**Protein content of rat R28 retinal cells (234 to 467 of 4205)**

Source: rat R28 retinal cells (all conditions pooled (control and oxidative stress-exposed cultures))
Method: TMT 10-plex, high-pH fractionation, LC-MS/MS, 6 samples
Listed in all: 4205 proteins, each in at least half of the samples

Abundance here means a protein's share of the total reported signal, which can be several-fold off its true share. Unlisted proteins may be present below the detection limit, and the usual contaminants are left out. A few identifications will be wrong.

| gene | abundance (%) |
| --- | --- |
| Eno1 | 0.09 |
| Sucla2 | 0.09 |
| Rpl14 | 0.09 |
| Col12a1 | 0.089 |
| Tmtc3 | 0.089 |
| Tubb4b | 0.088 |
| Prdx1l1 | 0.088 |
| Rps3 | 0.088 |
| Uqcrc2 | 0.088 |
| Atp5f1c | 0.088 |
| Ddb1 | 0.087 |
| Rpn2 | 0.086 |
| Atp5pd | 0.086 |
| Ebna1bp2 | 0.085 |
| Acin1 | 0.085 |
| Fus | 0.085 |
| RGD1561333 | 0.085 |
| Ctnnd1 | 0.084 |
| Acadl | 0.084 |
| Rps7 | 0.084 |
| Ddx46 | 0.084 |
| Itgav | 0.084 |
| U2surp | 0.083 |
| Acly | 0.083 |
| Cnpy3 | 0.082 |
| Khsrp | 0.082 |
| Mcm6 | 0.081 |
| Ldha | 0.081 |
| Rbm10 | 0.081 |
| Yars1 | 0.081 |
| Vdac3 | 0.081 |
| Tcerg1 | 0.08 |
| Smchd1 | 0.08 |
| Tfa | 0.08 |
| Dnmt1 | 0.08 |
| Srrm1 | 0.08 |
| Nipbl | 0.079 |
| Sf3a3 | 0.079 |
| Smarca4 | 0.079 |
| Ddost | 0.079 |
| Snrnp70 | 0.078 |
| Pxdn | 0.078 |
| Rps6 | 0.078 |
| Galnt2 | 0.078 |
| Mcm5 | 0.078 |
| Acadvl | 0.078 |
| Cyc1 | 0.078 |
| Sart1 | 0.077 |
| Slc3a2 | 0.077 |
| Rab1 | 0.077 |
| Rad50 | 0.076 |
| Npepps | 0.076 |
| Cct7 | 0.076 |
| LOC100911431 | 0.075 |
| Ctsz | 0.075 |
| Pdcd6ip | 0.075 |
| LOC100911677 | 0.075 |
| Aldh4a1 | 0.075 |
| Dek | 0.075 |
| Mcm7 | 0.075 |
| Prpf3 | 0.075 |
| Ctsb | 0.074 |
| Dld | 0.074 |
| LOC100912210 | 0.074 |
| Cct2 | 0.074 |
| LOC100362298 | 0.074 |
| Rps5 | 0.073 |
| Ppp2r1a | 0.073 |
| Prpf19 | 0.073 |
| Mars | 0.073 |
| Bcap29 | 0.073 |
| Clpx | 0.073 |
| Ap2b1 | 0.073 |
| Kpnb1 | 0.072 |
| Anxa2 | 0.072 |
| Syncrip | 0.072 |
| Eftud2 | 0.072 |
| Slc25a11 | 0.072 |
| Rab7a | 0.072 |
| Macf1 | 0.072 |
| Tmed2 | 0.071 |
| Rbm26 | 0.071 |
| Nup98 | 0.07 |
| Erp44 | 0.069 |
| Cald1 | 0.069 |
| Ddx3x | 0.069 |
| Snrpa1 | 0.069 |
| Fstl1 | 0.069 |
| Eef1g | 0.069 |
| Psmd3 | 0.068 |
| Ilf3 | 0.068 |
| Psmd1 | 0.068 |
| Tecr | 0.068 |
| RGD1560017 | 0.068 |
| Eif3c | 0.067 |
| Pspc1 | 0.067 |
| Mta1 | 0.067 |
| Psmc1 | 0.067 |
| Echs1 | 0.067 |
| Pnpt1 | 0.067 |
| Pigt | 0.067 |
| Prpf4 | 0.067 |
| Tceb3 | 0.067 |
| Oxct1 | 0.066 |
| Rps11 | 0.066 |
| Etfdh | 0.066 |
| LOC100362640 | 0.066 |
| Luc7l2 | 0.066 |
| Hnrnpa0 | 0.066 |
| Tpm1 | 0.066 |
| Fdft1 | 0.066 |
| Rab11b | 0.066 |
| Aldh3a2 | 0.066 |
| Gusb | 0.066 |
| P3h1 | 0.065 |
| Hdlbp | 0.065 |
| Sept7 | 0.065 |
| Hsp90aa1-ps16 | 0.065 |
| RT1-A2b | 0.064 |
| Eif2s3 | 0.064 |
| RGD1563835 | 0.064 |
| Gcn1l1 | 0.063 |
| Iars2 | 0.063 |
| Rpl26 | 0.063 |
| Gns | 0.063 |
| Nup54 | 0.063 |
| Pcyox1 | 0.063 |
| Arcn1 | 0.063 |
| Dkc1 | 0.063 |
| Plod3 | 0.062 |
| Rbm25 | 0.062 |
| Psmd6 | 0.062 |
| LOC100362338 | 0.062 |
| Scfd1 | 0.062 |
| Arpc2 | 0.062 |
| Actr3 | 0.061 |
| Plxnb2 | 0.061 |
| Ak3 | 0.061 |
| Pbrm1 | 0.061 |
| Nop56 | 0.061 |
| Suclg1 | 0.061 |
| Rab2a | 0.061 |
| Sdhb | 0.06 |
| Myo1c | 0.06 |
| Hnrnpdl | 0.06 |
| U2af1 | 0.06 |
| Ruvbl2 | 0.06 |
| Snrpa | 0.06 |
| Ivd | 0.059 |
| Aifm1 | 0.059 |
| Rpl18 | 0.059 |
| Stt3a | 0.059 |
| Prdx3 | 0.059 |
| Skiv2l2 | 0.059 |
| Nop58 | 0.059 |
| Sfxn1 | 0.059 |
| Acsl1 | 0.058 |
| Rpl34 | 0.058 |
| Larp7 | 0.058 |
| Slc25a5-ps9 | 0.058 |
| Luc7l3 | 0.058 |
| Ppidl1 | 0.058 |
| Erlin1 | 0.058 |
| Pnn | 0.058 |
| Suclg2 | 0.057 |
| H1fx | 0.057 |
| RGD1306195 | 0.057 |
| Rps27a | 0.057 |
| Rbmxl1 | 0.057 |
| Gtf3c1 | 0.057 |
| Rab14 | 0.057 |
| Sec62 | 0.057 |
| Gnai2 | 0.057 |
| Rpl11 | 0.057 |
| Sec63 | 0.056 |
| Hdgf | 0.056 |
| Pdcd11 | 0.056 |
| Zfr | 0.056 |
| Vapa | 0.056 |
| Copb2 | 0.056 |
| Aimp1 | 0.056 |
| LOC100362069 | 0.056 |
| Rtcb | 0.056 |
| Slc25a20 | 0.056 |
| Flnc | 0.056 |
| Ctnnb1 | 0.056 |
| Nat10 | 0.056 |
| Cisd1 | 0.056 |
| Vdac2 | 0.055 |
| Tcp1 | 0.055 |
| H2afx | 0.055 |
| Rpl24 | 0.055 |
| Dhx15 | 0.055 |
| Decr1 | 0.055 |
| Letm1 | 0.055 |
| Por | 0.055 |
| Kif5b | 0.055 |
| Itgb5 | 0.055 |
| Rdx | 0.055 |
| Pabpc6 | 0.055 |
| Snd1 | 0.054 |
| Sdf2 | 0.054 |
| Sqrdl | 0.054 |
| Eif3g | 0.054 |
| Mccc2 | 0.054 |
| Tcof1 | 0.054 |
| LOC100910881 | 0.054 |
| Atp6v0d1 | 0.054 |
| Fasn | 0.054 |
| Dars | 0.053 |
| Rack1 | 0.053 |
| Cfl1 | 0.053 |
| Stag2 | 0.053 |
| Tm9sf4 | 0.053 |
| Cyr61 | 0.053 |
| Fubp3 | 0.053 |
| Timm44 | 0.053 |
| Arsb | 0.052 |
| Flot2 | 0.052 |
| Emc7 | 0.052 |
| Nxf1 | 0.052 |
| Pdha1l1 | 0.052 |
| Sdf2l1 | 0.052 |
| Mthfd1 | 0.052 |
| Cebpz | 0.052 |
| Ddx42 | 0.052 |
| Rif1 | 0.052 |
| Uba1 | 0.052 |
| Gpd2 | 0.052 |
| Fbl | 0.051 |
| Slc16a1 | 0.051 |
| Mrc2 | 0.051 |
| Ahcy | 0.051 |
| Bsg | 0.051 |